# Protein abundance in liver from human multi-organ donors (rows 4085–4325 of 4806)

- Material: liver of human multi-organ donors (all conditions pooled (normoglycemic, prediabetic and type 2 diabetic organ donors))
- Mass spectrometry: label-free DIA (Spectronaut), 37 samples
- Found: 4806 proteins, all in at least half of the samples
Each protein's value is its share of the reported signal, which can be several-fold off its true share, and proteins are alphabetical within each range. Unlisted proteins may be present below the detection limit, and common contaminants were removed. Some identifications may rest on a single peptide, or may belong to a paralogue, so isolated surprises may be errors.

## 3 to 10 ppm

| gene | accession | protein name |
| --- | --- | --- |
| A0A0J9YYD9 | A0A0J9YYD9 | Tudor domain-containing protein |
| ABCD4 | O14678 | Lysosomal cobalamin transporter ABCD4 |
| ABHD2 | P08910 | Monoacylglycerol lipase ABHD2 |
| ACAP2 | Q15057 | Arf-GAP with coiled-coil, ANK repeat and PH domain-containing protein 2 |
| ACTR10 | Q9NZ32 | Actin-related protein 10 |
| ADA | P00813 | Adenosine deaminase |
| AGO1 | Q9UL18 | Protein argonaute-1 |
| AKAP13 | Q12802 | A-kinase anchor protein 13 |
| AKAP8 | O43823 | A-kinase anchor protein 8 |
| ALG6 | Q9Y672 | Dolichyl pyrophosphate Man9GlcNAc2 alpha-1,3-glucosyltransferase |
| ANGPTL6 | Q8NI99 | Angiopoietin-related protein 6 |
| ANKHD1 | Q8IWZ3 | Ankyrin repeat and KH domain-containing protein 1 |
| AP1M2 | Q9Y6Q5 | AP-1 complex subunit mu-2 |
| AP3D1 | O14617 | AP-3 complex subunit delta-1 |
| APBA1 | Q02410 | Amyloid-beta A4 precursor protein-binding family A member 1 |
| AQR | O60306 | RNA helicase aquarius |
| ARFIP2 | P53365 | Arfaptin-2 |
| ARHGEF12 | Q9NZN5 | Rho guanine nucleotide exchange factor 12 |
| ARHGEF2 | Q92974 | Rho guanine nucleotide exchange factor 2 |
| ARRB2 | P32121 | Beta-arrestin-2 |
| ASB9 | Q96DX5 | Ankyrin repeat and SOCS box protein 9 |
| ATG2A | Q2TAZ0 | Autophagy-related protein 2 homolog A |
| BCCIP | Q9P287 | BRCA2 and CDKN1A-interacting protein |
| BLOC1S1 | P78537 | Biogenesis of lysosome-related organelles complex 1 subunit 1 |
| BLOC1S5 | Q8TDH9 | Biogenesis of lysosome-related organelles complex 1 subunit 5 |
| BORCS5 | Q969J3 | BLOC-1-related complex subunit 5 |
| BYSL | Q13895 | Bystin |
| CA3 | P07451 | Carbonic anhydrase 3 |
| CAPN7 | Q9Y6W3 | Calpain-7 |
| CCNK | O75909 | Cyclin-K |
| CD180 | Q99467 | CD180 antigen |
| CDKN1B | P46527 | Cyclin-dependent kinase inhibitor 1B |
| CERT1 | Q9Y5P4 | Ceramide transfer protein |
| CHAMP1 | Q96JM3 | Chromosome alignment-maintaining phosphoprotein 1 |
| CHCHD7 | Q9BUK0 | Coiled-coil-helix-coiled-coil-helix domain-containing protein 7 |
| CHI3L1 | P36222 | Chitinase-3-like protein 1 |
| CKAP5 | Q14008 | Cytoskeleton-associated protein 5 |
| CLASP1 | Q7Z460 | CLIP-associating protein 1 |
| CLC | Q05315 | Galectin-10 |
| CLDN3 | O15551 | Claudin-3 |
| CNNM3 | Q8NE01 | Metal transporter CNNM3 |
| CNOT10 | Q9H9A5 | CCR4-NOT transcription complex subunit 10 |
| COLEC11 | Q9BWP8 | Collectin-11 |
| COMMD4 | Q9H0A8 | COMM domain-containing protein 4 |
| CRELD1 | Q96HD1 | Protein disulfide isomerase CRELD1 |
| CSNK1D | P48730 | Casein kinase I isoform delta |
| CTPS2 | Q9NRF8 | CTP synthase 2 |
| CYRIA | Q9H0Q0 | CYFIP-related Rac1 interactor A |
| DCAF7 | P61962 | DDB1- and CUL4-associated factor 7 |
| DHX29 | Q7Z478 | ATP-dependent RNA helicase DHX29 |
| DHX36 | Q9H2U1 | ATP-dependent DNA/RNA helicase DHX36 |
| DIDO1 | Q9BTC0 | Death-inducer obliterator 1 |
| DIP2B | Q9P265 | Disco-interacting protein 2 homolog B |
| DNAJB2 | P25686 | DnaJ homolog subfamily B member 2 |
| DNAJC2 | Q99543 | DnaJ homolog subfamily C member 2 |
| DNLZ | Q5SXM8 | DNL-type zinc finger protein |
| DOHH | Q9BU89 | Deoxyhypusine hydroxylase |
| EIF2D | P41214 | Eukaryotic translation initiation factor 2D |
| ENAH | Q8N8S7 | Protein enabled homolog |
| EPB41L1 | Q9H4G0 | Band 4.1-like protein 1 |
| EPPK1 | P58107 | Epiplakin |
| EPS8 | Q12929 | Epidermal growth factor receptor kinase substrate 8 |
| EPX | P11678 | Eosinophil peroxidase |
| ERICH5 | Q6P6B1 | Glutamate-rich protein 5 |
| EVI2B | P34910 | Protein EVI2B |
| EXOC6 | Q8TAG9 | Exocyst complex component 6 |
| EXOSC1 | Q9Y3B2 | Exosome complex component CSL4 |
| FAM107B | Q9H098 | Protein FAM107B |
| FAM234A | Q9H0X4 | Protein FAM234A |
| FAS | P25445 | Tumor necrosis factor receptor superfamily member 6 |
| FBLN2 | P98095 | Fibulin-2 |
| FBLN5 | Q9UBX5 | Fibulin-5 |
| FBXO6 | Q9NRD1 | F-box only protein 6 |
| FHL3 | Q13643 | Four and a half LIM domains protein 3 |
| FTO | Q9C0B1 | Alpha-ketoglutarate-dependent dioxygenase FTO |
| GAK | O14976 | Cyclin-G-associated kinase |
| GEMIN5 | Q8TEQ6 | Gem-associated protein 5 |
| GIMAP8 | Q8ND71 | GTPase IMAP family member 8 |
| GLA | P06280 | Alpha-galactosidase A |
| GOLGA1 | Q92805 | Golgin subfamily A member 1 |
| GOLM1 | Q8NBJ4 | Golgi membrane protein 1 |
| GPN1 | Q9HCN4 | GPN-loop GTPase 1 |
| GPR180 | Q86V85 | Integral membrane protein GPR180 |
| GRK2 | P25098 | Beta-adrenergic receptor kinase 1 |
| GZMK | P49863 | Granzyme K |
| HDAC1 | Q13547 | Histone deacetylase 1 |
| HEATR1 | Q9H583 | HEAT repeat-containing protein 1 |
| HEXIM1 | O94992 | Protein HEXIM1 |
| HIKESHI | Q53FT3 | Protein Hikeshi |
| HLA-DQB1 | P01920 | HLA class II histocompatibility antigen, DQ beta 1 chain |
| IGHV3-21 | A0A0B4J1V1 | Immunoglobulin heavy variable 3-21 |
| IGKV1-12/IGKV1D-12 | A0A0C4DH73 | Immunoglobulin kappa variable 1-12 |
| IGLV3-21 | P80748 | Immunoglobulin lambda variable 3-21 |
| IK | Q13123 | Protein Red |
| IL33 | O95760 | Interleukin-33 |
| ISCA2 | Q86U28 | Iron-sulfur cluster assembly 2 homolog, mitochondrial |
| ITGA6 | P23229 | Integrin alpha-6 |
| ITPR3 | Q14573 | Inositol 1,4,5-trisphosphate-gated calcium channel ITPR3 |
| ITPRID2 | P28290 | Protein ITPRID2 |
| IVNS1ABP | Q9Y6Y0 | Influenza virus NS1A-binding protein |
| KCMF1 | Q9P0J7 | E3 ubiquitin-protein ligase KCMF1 |
| KIAA0319L | Q8IZA0 | Dyslexia-associated protein KIAA0319-like protein |
| LETMD1 | Q6P1Q0 | LETM1 domain-containing protein 1 |
| LMOD1 | P29536 | Leiomodin-1 |
| LNPEP | Q9UIQ6 | Leucyl-cystinyl aminopeptidase |
| LRRC41 | Q15345 | Leucine-rich repeat-containing protein 41 |
| LSG1 | Q9H089 | Large subunit GTPase 1 homolog |
| LTBP2 | Q14767 | Latent-transforming growth factor beta-binding protein 2 |
| MAGI1 | Q96QZ7 | Membrane-associated guanylate kinase, WW and PDZ domain-containing protein 1 |
| MAP3K20 | Q9NYL2 | Mitogen-activated protein kinase kinase kinase 20 |
| MARS2 | Q96GW9 | Methionine--tRNA ligase, mitochondrial |
| MATN2 | O00339 | Matrilin-2 |
| MBOAT7 | Q96N66 | Membrane-bound acylglycerophosphatidylinositol O-acyltransferase MBOAT7 |
| MCC | P23508 | Colorectal mutant cancer protein |
| MCU | Q8NE86 | Calcium uniporter protein, mitochondrial |
| MCUR1 | Q96AQ8 | Mitochondrial calcium uniporter regulator 1 |
| MFF | Q9GZY8 | Mitochondrial fission factor |
| MICALL2 | Q8IY33 | MICAL-like protein 2 |
| MIOS | Q9NXC5 | GATOR2 complex protein MIOS |
| MLXIPL | Q9NP71 | Carbohydrate-responsive element-binding protein |
| MMRN1 | Q13201 | Multimerin-1 |
| MORC3 | Q14149 | MORC family CW-type zinc finger protein 3 |
| MPG | P29372 | DNA-3-methyladenine glycosylase |
| MRC2 | Q9UBG0 | C-type mannose receptor 2 |
| MRPL15 | Q9P015 | Large ribosomal subunit protein uL15m |
| MRPL18 | Q9H0U6 | Large ribosomal subunit protein uL18m |
| MRPL23 | Q16540 | Large ribosomal subunit protein uL23m |
| MRPL33 | O75394 | Large ribosomal subunit protein bL33m |
| MRPL50 | Q8N5N7 | Large ribosomal subunit protein mL50 |
| MRPS11 | P82912 | Small ribosomal subunit protein uS11m |
| MRPS24 | Q96EL2 | Small ribosomal subunit protein uS3m |
| MTSS1 | O43312 | Protein MTSS 1 |
| NCOA5 | Q9HCD5 | Nuclear receptor coactivator 5 |
| NEXN | Q0ZGT2 | Nexilin |
| NOB1 | Q9ULX3 | RNA-binding protein NOB1 |
| NRBP1 | Q9UHY1 | Nuclear receptor-binding protein |
| NUP153 | P49790 | Nuclear pore complex protein Nup153 |
| NUP98 | P52948 | Nuclear pore complex protein Nup98-Nup96 |
| OGT | O15294 | UDP-N-acetylglucosamine--peptide N-acetylglucosaminyltransferase 110 kDa subunit |
| OIT3 | Q8WWZ8 | Oncoprotein-induced transcript 3 protein |
| OSBPL8 | Q9BZF1 | Oxysterol-binding protein-related protein 8 |
| OSBPL9 | Q96SU4 | Oxysterol-binding protein-related protein 9 |
| OTUD7B | Q6GQQ9 | OTU domain-containing protein 7B |
| P2RX4 | Q99571 | P2X purinoceptor 4 |
| PARP14 | Q460N5 | Protein mono-ADP-ribosyltransferase PARP14 |
| PARVB | Q9HBI1 | Beta-parvin |
| PDLIM3 | Q53GG5 | PDZ and LIM domain protein 3 |
| PDZD8 | Q8NEN9 | PDZ domain-containing protein 8 |
| PES1 | O00541 | Pescadillo homolog |
| PEX11A | O75192 | Peroxisomal membrane protein 11A |
| PEX13 | Q92968 | Peroxisomal membrane protein PEX13 |
| PGAM4 | Q8N0Y7 | Probable phosphoglycerate mutase 4 |
| PIGBOS1 | A0A0B4J2F0 | Protein PIGBOS1 |
| PIK3C3 | Q8NEB9 | Phosphatidylinositol 3-kinase catalytic subunit type 3 |
| PISD | Q9UG56 | Phosphatidylserine decarboxylase proenzyme, mitochondrial |
| PKHD1L1 | Q86WI1 | Fibrocystin-L |
| PLCB3 | Q01970 | 1-phosphatidylinositol 4,5-bisphosphate phosphodiesterase beta-3 |
| PLCG1 | P19174 | 1-phosphatidylinositol 4,5-bisphosphate phosphodiesterase gamma-1 |
| PLEKHA5 | Q9HAU0 | Pleckstrin homology domain-containing family A member 5 |
| PLOD1 | Q02809 | Procollagen-lysine,2-oxoglutarate 5-dioxygenase 1 |
| PLOD2 | O00469 | Procollagen-lysine,2-oxoglutarate 5-dioxygenase 2 |
| PLRG1 | O43660 | Pleiotropic regulator 1 |
| PPOX | P50336 | Protoporphyrinogen oxidase |
| PPP1R8 | Q12972 | Nuclear inhibitor of protein phosphatase 1 |
| PPP4R1 | Q8TF05 | Serine/threonine-protein phosphatase 4 regulatory subunit 1 |
| PPP6R3 | Q5H9R7 | Serine/threonine-protein phosphatase 6 regulatory subunit 3 |
| PRPF31 | Q8WWY3 | U4/U6 small nuclear ribonucleoprotein Prp31 |
| PRPF38B | Q5VTL8 | Pre-mRNA-splicing factor 38B |
| PSMG1 | O95456 | Proteasome assembly chaperone 1 |
| PTEN | P60484 | Phosphatidylinositol 3,4,5-trisphosphate 3-phosphatase and dual-specificity protein phosphatase PTEN |
| RAB20 | Q9NX57 | Ras-related protein Rab-20 |
| RARRES2 | Q99969 | Retinoic acid receptor responder protein 2 |
| RILP | Q96NA2 | Rab-interacting lysosomal protein |
| RINT1 | Q6NUQ1 | RAD50-interacting protein 1 |
| RNF40 | O75150 | E3 ubiquitin-protein ligase BRE1B |
| RPAP3 | Q9H6T3 | RNA polymerase II-associated protein 3 |
| RRP7A | Q9Y3A4 | Ribosomal RNA-processing protein 7 homolog A |
| SBF1 | O95248 | Myotubularin-related protein 5 |
| SCAF11 | Q99590 | Protein SCAF11 |
| SEPTIN4 | O43236 | Septin-4 |
| SEPTIN5 | Q99719 | Septin-5 |
| SERPINA7 | P05543 | Thyroxine-binding globulin |
| SH3GLB2 | Q9NR46 | Endophilin-B2 |
| SHOC2 | Q9UQ13 | Leucine-rich repeat protein SHOC-2 |
| SIN3A | Q96ST3 | Paired amphipathic helix protein Sin3a |
| SLC16A7 | O60669 | Monocarboxylate transporter 2 |
| SLC44A2 | Q8IWA5 | Choline transporter-like protein 2 |
| SMARCA5 | O60264 | SWI/SNF-related matrix-associated actin-dependent regulator of chromatin subfamily A member 5 |
| SNCA | P37840 | Alpha-synuclein |
| SPART | Q8N0X7 | Spartin |
| SREK1 | Q8WXA9 | Splicing regulatory glutamine/lysine-rich protein 1 |
| SRXN1 | Q9BYN0 | Sulfiredoxin-1 |
| STAG2 | Q8N3U4 | Cohesin subunit SA-2 |
| STAU2 | Q9NUL3 | Double-stranded RNA-binding protein Staufen homolog 2 |
| SUPT6H | Q7KZ85 | Transcription elongation factor SPT6 |
| SWAP70 | Q9UH65 | Switch-associated protein 70 |
| SYNE1 | Q8NF91 | Nesprin-1 |
| TACC1 | O75410 | Transforming acidic coiled-coil-containing protein 1 |
| TAX1BP3 | O14907 | Tax1-binding protein 3 |
| TBC1D10A | Q9BXI6 | TBC1 domain family member 10A |
| TBCE | Q15813 | Tubulin-specific chaperone E |
| TBL3 | Q12788 | Transducin beta-like protein 3 |
| TCAF1 | Q9Y4C2 | TRPM8 channel-associated factor 1 |
| TCEA3 | O75764 | Transcription elongation factor A protein 3 |
| TCOF1 | Q13428 | Treacle protein |
| TJP3 | O95049 | Tight junction protein ZO-3 |
| TMEM165 | Q9HC07 | Putative divalent cation/proton antiporter TMEM165 |
| TMEM259 | Q4ZIN3 | Membralin |
| TOP2B | Q02880 | DNA topoisomerase 2-beta |
| TRADD | Q15628 | Tumor necrosis factor receptor type 1-associated DEATH domain protein |
| TRIM47 | Q96LD4 | E3 ubiquitin-protein ligase TRIM47 |
| TRIP10 | Q15642 | Cdc42-interacting protein 4 |
| TRIP4 | Q15650 | Activating signal cointegrator 1 |
| TRMU | O75648 | Mitochondrial tRNA-specific 2-thiouridylase 1 |
| TTC19 | Q6DKK2 | Tetratricopeptide repeat protein 19, mitochondrial |
| UACA | Q9BZF9 | Uveal autoantigen with coiled-coil domains and ankyrin repeats |
| UBE2H | P62256 | Ubiquitin-conjugating enzyme E2 H |
| UBXN6 | Q9BZV1 | UBX domain-containing protein 6 |
| UQCC1 | Q9NVA1 | Ubiquinol-cytochrome c reductase complex assembly factor 1 |
| UQCC4 | Q4G0I0 | Ubiquinol-cytochrome c reductase complex assembly factor 4 |
| USP39 | Q53GS9 | Ubiquitin carboxyl-terminal hydrolase 39 |
| VASN | Q6EMK4 | Vasorin |
| VCPIP1 | Q96JH7 | Deubiquitinating protein VCPIP1 |
| VIPAS39 | Q9H9C1 | Spermatogenesis-defective protein 39 homolog |
| VPS33A | Q96AX1 | Vacuolar protein sorting-associated protein 33A |
| VPS53 | Q5VIR6 | Vacuolar protein sorting-associated protein 53 homolog |
| WAS | P42768 | Actin nucleation-promoting factor WAS |
| WASH6P | Q9NQA3 | WAS protein family homolog 6 |
| WBP11 | Q9Y2W2 | WW domain-binding protein 11 |
| WDR12 | Q9GZL7 | Ribosome biogenesis protein WDR12 |
| WIPI1 | Q5MNZ9 | WD repeat domain phosphoinositide-interacting protein 1 |
| WRN | Q14191 | Bifunctional 3'-5' exonuclease/ATP-dependent helicase WRN |
| XAB2 | Q9HCS7 | Pre-mRNA-splicing factor SYF1 |
| YIPF1 | Q9Y548 | Protein YIPF1 |
| YTHDC2 | Q9H6S0 | 3'-5' RNA helicase YTHDC2 |
| YY1 | P25490 | Transcriptional repressor protein YY1 |
| ZNF217 | O75362 | Zinc finger protein 217 |
| ZNF598 | Q86UK7 | E3 ubiquitin-protein ligase ZNF598 |
| ZNF800 | Q2TB10 | Zinc finger protein 800 |
| ZRANB2 | O95218 | Zinc finger Ran-binding domain-containing protein 2 |
| ZZEF1 | O43149 | Zinc finger ZZ-type and EF-hand domain-containing protein 1 |